# pyrD – Dihydroorotate dehydrogenase (quinone), Helicobacter pylori

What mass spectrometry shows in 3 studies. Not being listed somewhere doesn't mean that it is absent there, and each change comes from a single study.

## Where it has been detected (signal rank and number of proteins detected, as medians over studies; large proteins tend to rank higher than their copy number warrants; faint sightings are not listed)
  cultured cells	rank 430 of 1100 (3 studies, 360 to 1100)

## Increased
  shaving supernatant of live Helicobacter pylori strain J99 cells; trypsin shaving vs no trypsin, 20 min, unfixed cells: 20x (n=4)
  shaving supernatant of live Helicobacter pylori strain J99 cells; trypsin shaving vs no trypsin, 30 min, unfixed cells: 2.9x (n=4)